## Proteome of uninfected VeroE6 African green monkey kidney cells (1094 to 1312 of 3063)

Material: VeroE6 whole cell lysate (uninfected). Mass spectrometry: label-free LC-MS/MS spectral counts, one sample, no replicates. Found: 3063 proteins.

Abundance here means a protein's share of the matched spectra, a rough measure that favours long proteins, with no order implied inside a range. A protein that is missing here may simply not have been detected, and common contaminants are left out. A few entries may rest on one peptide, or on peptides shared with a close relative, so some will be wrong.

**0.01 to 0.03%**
gene or accession	name
XP_007958974.1	PREDICTED ribosome-binding protein 1 isoform X1
XP_007959096.1	PREDICTED rho guanine nucleotide exchange factor 7 isoform X1
XP_007959168.1	PREDICTED cullin-4A isoform X1
XP_007959606.1	PREDICTED LOW QUALITY PROTEIN nuclear pore complex protein Nup155
XP_007960359.1	PREDICTED isocitrate dehydrogenase
XP_007960497.1	PREDICTED small nuclear ribonucleoprotein-associated proteins B and B' isoform X1
XP_007960840.1	PREDICTED NADH dehydrogenase [ubiquinone] iron-sulfur protein 8, mitochondrial isoform X1
XP_007960950.1	PREDICTED peptidyl-prolyl cis-trans isomerase FKBP1A isoform X1
XP_007961159.1	PREDICTED calcium\calmodulin-dependent protein kinase type II subunit gamma isoform X1
XP_007961264.1	PREDICTED prolyl 4-hydroxylase subunit alpha-1 isoform X1
XP_007961410.1	PREDICTED hexokinase-1 isoform X1
XP_007961413.1	PREDICTED hexokinase-1 isoform X3
XP_007961545.1	PREDICTED ankyrin-3 isoform X1
XP_007961591.1	PREDICTED transcription factor A, mitochondrial
XP_007961944.1	PREDICTED 4-hydroxy-2-oxoglutarate aldolase, mitochondrial
XP_007962230.1	PREDICTED glutathione S-transferase omega-1
XP_007962442.1	PREDICTED nucleolysin TIAR isoform X1
XP_007962606.1	PREDICTED receptor-type tyrosine-protein phosphatase epsilon isoform X1
XP_007963518.1	PREDICTED Golgi reassembly-stacking protein 2
XP_007964632.1	PREDICTED phenylalanine--tRNA ligase beta subunit
XP_007964644.1	PREDICTED 39S ribosomal protein L44, mitochondrial
XP_007965490.1	PREDICTED LOW QUALITY PROTEIN chloride intracellular channel protein 6
XP_007965492.1	PREDICTED NADH dehydrogenase [ubiquinone] 1 alpha subcomplex subunit 9, mitochondrial
XP_007965817.1	PREDICTED protein mago nashi homolog 2
XP_007965956.1	PREDICTED epidermal growth factor receptor kinase substrate 8 isoform X1
XP_007966486.1	PREDICTED V-type proton ATPase subunit G 1
XP_007966591.1	PREDICTED hydroxysteroid dehydrogenase-like protein 2 isoform X1
XP_007966818.1	PREDICTED acidic leucine-rich nuclear phosphoprotein 32 family member B isoform X1
XP_007967323.1	PREDICTED 40S ribosomal protein S6
XP_007967386.1	PREDICTED PC4 and SFRS1-interacting protein isoform X1
XP_007967789.1	PREDICTED ubiquilin-1 isoform X1
XP_007967982.1	PREDICTED constitutive coactivator of PPAR-gamma-like protein 1 isoform X1
XP_007968200.1	PREDICTED U4\U6.U5 tri-snRNP-associated protein 2 isoform X1
XP_007968276.1	PREDICTED 39S ribosomal protein L19, mitochondrial
XP_007968510.1	PREDICTED prenylcysteine oxidase 1
XP_007968520.1	PREDICTED nucleolysin TIA-1 isoform p40 isoform X1
XP_007968832.1	PREDICTED proteasome activator complex subunit 4 isoform X1
XP_007968910.1	PREDICTED lanosterol synthase isoform X1
XP_007969140.1	PREDICTED HEAT repeat-containing protein 5B isoform X4
XP_007969434.1	PREDICTED ethanolaminephosphotransferase 1 isoform X2
XP_007969445.1	PREDICTED ras-related protein Rab-10
XP_007970013.1	PREDICTED dnaJ homolog subfamily B member 11
XP_007970441.1	PREDICTED NADH dehydrogenase [ubiquinone] iron-sulfur protein 4, mitochondrial
XP_007970512.1	PREDICTED CD2-associated protein isoform X1
XP_007970567.1	PREDICTED cell division cycle 5-like protein
XP_007970582.1	PREDICTED alanine--tRNA ligase, mitochondrial isoform X1
XP_007971430.1	PREDICTED serine\threonine-protein phosphatase 1 regulatory subunit 10
XP_007971434.1	PREDICTED ATP-binding cassette sub-family F member 1 isoform X1
XP_007971598.1	PREDICTED histone H3.1-like
XP_007971781.1	PREDICTED protein DEK
XP_007971786.1	PREDICTED thiopurine S-methyltransferase isoform X1
XP_007971934.1	PREDICTED eukaryotic translation elongation factor 1 epsilon-1 isoform X1
XP_007972041.1	PREDICTED leukocyte elastase inhibitor isoform X1
XP_007972115.1	PREDICTED uncharacterized protein LOC103222373
XP_007972271.1	PREDICTED splicing regulatory glutamine\lysine-rich protein 1 isoform X1
XP_007972572.1	PREDICTED cadherin-2 isoform X1
XP_007972691.1	PREDICTED tyrosine-protein kinase Yes isoform X1
XP_007972702.1	PREDICTED structural maintenance of chromosomes flexible hinge domain-containing protein 1 isoform X1
XP_007973091.1	PREDICTED 28S ribosomal protein S27, mitochondrial isoform X1
XP_007973110.1	PREDICTED ubiquitin-conjugating enzyme E2 L3 isoform X1
XP_007973244.1	PREDICTED tricarboxylate transport protein, mitochondrial isoform X1
XP_007973967.1	PREDICTED mitochondrial import receptor subunit TOM22 homolog
XP_007973973.1	PREDICTED GTP-binding protein 1 isoform X1
XP_007974328.1	PREDICTED bromodomain-containing protein 1 isoform X1
XP_007974543.1	PREDICTED UDP-N-acetylhexosamine pyrophosphorylase isoform X1
XP_007974601.1	PREDICTED NADH dehydrogenase [ubiquinone] iron-sulfur protein 2, mitochondrial
XP_007974627.1	PREDICTED ubiquitin-fold modifier-conjugating enzyme 1
XP_007974991.1	PREDICTED LOW QUALITY PROTEIN rho guanine nucleotide exchange factor 2
XP_007975035.1	PREDICTED farnesyl pyrophosphate synthase isoform X1
XP_007975148.1	PREDICTED double-stranded RNA-specific adenosine deaminase isoform X1
XP_007975249.1	PREDICTED protein S100-A1
XP_007975525.1	PREDICTED vesicle-trafficking protein SEC22b
XP_007976117.1	PREDICTED transmembrane emp24 domain-containing protein 5
XP_007976407.1	PREDICTED far upstream element-binding protein 1 isoform X1
XP_007977418.1	PREDICTED CTP synthase 1 isoform X1
XP_007977488.1	PREDICTED polyadenylate-binding protein 4 isoform X1
XP_007978189.1	PREDICTED serine\arginine repetitive matrix protein 1 isoform X1
XP_007978447.1	PREDICTED F-actin-capping protein subunit beta isoform X2
XP_007979845.1	PREDICTED peptidyl-prolyl cis-trans isomerase FKBP9 isoform X1
XP_007979893.1	PREDICTED aquaporin-1 isoform X1
XP_007980039.1	PREDICTED oxysterol-binding protein-related protein 3 isoform X1
XP_007980195.1	PREDICTED transducin beta-like protein 3
XP_007980304.1	PREDICTED serum paraoxonase\arylesterase 2
XP_007980706.1	PREDICTED synaptophysin-like protein 1
XP_007980894.1	PREDICTED LSM8 homolog, U6 small nuclear RNA associated
XP_007980918.1	PREDICTED protein FAM3C
XP_007981016.1	PREDICTED RNA-binding protein 28
XP_007982246.1	PREDICTED putative ATP-dependent RNA helicase DHX30 isoform X1
XP_007982488.1	PREDICTED guanine nucleotide-binding protein G(i) subunit alpha-2
XP_007983393.1	PREDICTED ER membrane protein complex subunit 3
XP_007983501.1	PREDICTED transmembrane protein 43
XP_007983504.1	PREDICTED U6 snRNA-associated Sm-like protein LSm3
XP_007984138.1	PREDICTED CD166 antigen isoform X1
XP_007984269.1	PREDICTED calcineurin-like phosphoesterase domain-containing protein 1 isoform X1
XP_007984401.1	PREDICTED mesencephalic astrocyte-derived neurotrophic factor
XP_007984674.1	PREDICTED proteasome subunit alpha type-6
XP_007984904.1	PREDICTED fermitin family homolog 2 isoform X1
XP_007984994.1	PREDICTED LOW QUALITY PROTEIN protein TALPID3
XP_007985271.1	PREDICTED retinol dehydrogenase 11
XP_007985305.1	PREDICTED enhancer of rudimentary homolog
XP_007985794.1	PREDICTED serine\threonine-protein phosphatase 4 regulatory subunit 3A isoform X1
XP_007985886.1	PREDICTED protein Z-dependent protease inhibitor
XP_007985970.1	PREDICTED serine\threonine-protein kinase VRK1 isoform X1
XP_007986467.1	PREDICTED pyrroline-5-carboxylate reductase 2 isoform X1
XP_007986472.1	PREDICTED epoxide hydrolase 1
XP_007986593.1	PREDICTED 3'(2'),5'-bisphosphate nucleotidase 1
XP_007987410.1	PREDICTED actin-related protein 2\3 complex subunit 5
XP_007987989.1	PREDICTED translin-associated protein X
XP_007988353.1	PREDICTED uncharacterized protein LOC103231016
XP_007988979.1	PREDICTED protein arginine N-methyltransferase 5 isoform X1
XP_007989004.1	PREDICTED proteasome subunit beta type-5 isoform X1
XP_007989040.1	PREDICTED polyadenylate-binding protein 2
XP_007989330.1	PREDICTED histone-binding protein RBBP7 isoform X2
XP_007989522.1	PREDICTED LOW QUALITY PROTEIN melanoma-associated antigen B5
XP_007989626.1	PREDICTED probable ubiquitin carboxyl-terminal hydrolase FAF-X isoform X1
XP_007991463.1	PREDICTED structural maintenance of chromosomes protein 1A
XP_007991493.1	PREDICTED B-cell receptor-associated protein 31
XP_007991687.1	PREDICTED UPF0468 protein C16orf80 homolog
XP_007991781.1	PREDICTED NEDD8-activating enzyme E1 regulatory subunit isoform X1
XP_007991985.1	PREDICTED NAD(P)H dehydrogenase [quinone] 1
XP_007991999.1	PREDICTED cytochrome b5 type B
XP_007992333.1	PREDICTED peptidyl-prolyl cis-trans isomerase FKBP2 isoform X3
XP_007992745.1	PREDICTED basigin isoform X1
XP_007992796.1	PREDICTED DAZ-associated protein 1 isoform X1
XP_007992826.1	PREDICTED cytochrome b-c1 complex subunit 10
XP_007993116.1	PREDICTED protein QIL1 isoform X2
XP_007993390.1	PREDICTED eukaryotic translation initiation factor 3 subunit G
XP_007993482.1	PREDICTED ras-related protein Rab-3D
XP_007993642.1	PREDICTED phenylalanine--tRNA ligase alpha subunit
XP_007993698.1	PREDICTED LOW QUALITY PROTEIN metastasis-associated protein MTA2
XP_007993943.1	PREDICTED 60S ribosomal protein L18a isoform X1
XP_007994223.1	PREDICTED DNA-directed RNA polymerase, mitochondrial
XP_007994759.1	PREDICTED transmembrane protein 109
XP_007995433.1	PREDICTED small nuclear ribonucleoprotein Sm D2
XP_007995453.1	PREDICTED oxysterol-binding protein 1
XP_007995766.1	PREDICTED ras-related protein R-Ras
XP_007996717.1	PREDICTED protein arginine N-methyltransferase 1, partial
XP_007996718.1	PREDICTED AP-2 complex subunit alpha-1
XP_007997285.1	PREDICTED COP9 signalosome complex subunit 4 isoform X1
XP_007997569.1	PREDICTED CUGBP Elav-like family member 1 isoform X1
XP_007997705.1	PREDICTED protein transport protein Sec24B isoform X1
XP_007998709.1	PREDICTED LOW QUALITY PROTEIN heat shock protein HSP 90-alpha-like
XP_007998720.1	PREDICTED alcohol dehydrogenase class-3
XP_007998872.1	PREDICTED 40S ribosomal protein S20
XP_007998911.1	PREDICTED chromodomain-helicase-DNA-binding protein 7 isoform X1
XP_007998916.1	PREDICTED aspartyl\asparaginyl beta-hydroxylase isoform X1
XP_007999446.1	PREDICTED LOW QUALITY PROTEIN ribonucleoside-diphosphate reductase subunit M2 B
XP_007999642.1	PREDICTED 39S ribosomal protein L13, mitochondrial
XP_007999960.1	PREDICTED gasdermin-D isoform X1
XP_008000064.1	PREDICTED 5-oxoprolinase
XP_008000098.1	PREDICTED ribosome biogenesis protein BOP1
XP_008000289.1	PREDICTED nucleolar GTP-binding protein 1 isoform X1
XP_008000582.1	PREDICTED N-acetyltransferase 10
XP_008000824.1	PREDICTED ras-related protein Rab-18 isoform X1
XP_008001705.1	PREDICTED coatomer subunit zeta-1
XP_008001751.1	PREDICTED LOW QUALITY PROTEIN methyltransferase-like protein 7B
XP_008001807.1	PREDICTED RNA-binding protein with serine-rich domain 1-like isoform X1
XP_008002265.1	PREDICTED oxysterol-binding protein-related protein 8 isoform X1
XP_008002305.1	PREDICTED protein phosphatase 1 regulatory subunit 12A isoform X1
XP_008002666.1	PREDICTED thioredoxin reductase 1, cytoplasmic isoform X1
XP_008003115.1	PREDICTED paxillin isoform X2
XP_008003134.1	PREDICTED serine\arginine-rich splicing factor 9
XP_008003158.1	PREDICTED short-chain specific acyl-CoA dehydrogenase, mitochondrial isoform X1
XP_008003317.1	PREDICTED transmembrane emp24 domain-containing protein 2
XP_008003440.1	PREDICTED tRNA pseudouridine synthase A, mitochondrial isoform X1
XP_008003587.1	PREDICTED actin-related protein 2\3 complex subunit 3
XP_008003674.1	PREDICTED negative elongation factor B
XP_008003848.1	PREDICTED sulfhydryl oxidase 2
XP_008004112.1	PREDICTED far upstream element-binding protein 3 isoform X1
XP_008004150.1	PREDICTED torsin-1A
XP_008004226.1	PREDICTED LOW QUALITY PROTEIN protein SET
XP_008004284.1	PREDICTED prostaglandin E synthase 2
XP_008004331.1	PREDICTED cytochrome c
XP_008004350.1	PREDICTED niban-like protein 1
XP_008004489.1	PREDICTED proteasome subunit beta type-7 isoform X1
XP_008004665.1	PREDICTED NADP-dependent malic enzyme isoform X1
XP_008005912.1	PREDICTED superoxide dismutase
XP_008006466.1	PREDICTED 28S ribosomal protein S9, mitochondrial
XP_008007488.1	PREDICTED DNA topoisomerase 2-beta isoform X2
XP_008007580.1	PREDICTED LOW QUALITY PROTEIN beta-galactosidase
XP_008007869.1	PREDICTED transferrin receptor protein 1 isoform X1
XP_008007941.1	PREDICTED LOW QUALITY PROTEIN glyoxalase domain-containing protein 4
XP_008008875.1	PREDICTED dual specificity mitogen-activated protein kinase kinase 3 isoform X1
XP_008009148.1	PREDICTED neurofibromin isoform X1
XP_008009520.1	PREDICTED myeloperoxidase
XP_008009532.1	PREDICTED 28S ribosomal protein S23, mitochondrial
XP_008009541.1	PREDICTED RNA-binding protein Musashi homolog 2 isoform X1
XP_008009564.1	PREDICTED E3 ubiquitin\ISG15 ligase TRIM25
XP_008009656.1	PREDICTED luc7-like protein 3 isoform X1
XP_008009886.1	PREDICTED signal recognition particle subunit SRP68 isoform X1
XP_008010178.1	PREDICTED cAMP-dependent protein kinase type I-alpha regulatory subunit
XP_008010230.1	PREDICTED protein kinase C alpha type isoform X1
XP_008010335.1	PREDICTED coiled-coil domain-containing protein 47 isoform X1
XP_008010564.1	PREDICTED glial fibrillary acidic protein isoform X1
XP_008010764.1	PREDICTED peptidyl-prolyl cis-trans isomerase A-like isoform X2
XP_008011509.1	PREDICTED L-xylulose reductase
XP_008011669.1	PREDICTED CD109 antigen isoform X1
XP_008011945.1	PREDICTED small nuclear ribonucleoprotein E
XP_008012186.1	PREDICTED thioredoxin-like protein 1 isoform X1
XP_008012308.1	PREDICTED LOW QUALITY PROTEIN WD repeat-containing protein 36
XP_008012743.1	PREDICTED heterogeneous nuclear ribonucleoprotein A0
XP_008013150.1	PREDICTED HMG domain-containing protein 3 isoform X1
XP_008013422.1	PREDICTED methionine adenosyltransferase 2 subunit beta isoform X1
XP_008013796.1	PREDICTED LOW QUALITY PROTEIN probable ATP-dependent RNA helicase DDX46
XP_008014186.1	PREDICTED beta-hexosaminidase subunit alpha isoform X1
XP_008015772.1	PREDICTED RNA-binding protein 47 isoform X1
XP_008015851.1	PREDICTED phosphoglucomutase-2
XP_008016053.1	PREDICTED beta-catenin-like protein 1
XP_008016541.1	PREDICTED tyrosine-protein kinase BAZ1B isoform X1
XP_008016898.1	PREDICTED aminoacyl tRNA synthase complex-interacting multifunctional protein 2 isoform X1
XP_008017427.1	PREDICTED acidic leucine-rich nuclear phosphoprotein 32 family member E isoform X1
XP_008017648.1	PREDICTED cullin-4B isoform X1
XP_008017731.1	PREDICTED plastin-3-like
XP_008018154.1	PREDICTED nuclear pore complex protein Nup98-Nup96 isoform X1
XP_008018335.1	PREDICTED signal peptidase complex subunit 2 isoform X1
XP_008018757.1	PREDICTED double-strand break repair protein MRE11A isoform X1
XP_008019038.1	PREDICTED alpha-crystallin B chain
XP_008019268.1	PREDICTED coatomer subunit delta isoform X1
XP_008019590.1	PREDICTED dynein light chain roadblock-type 1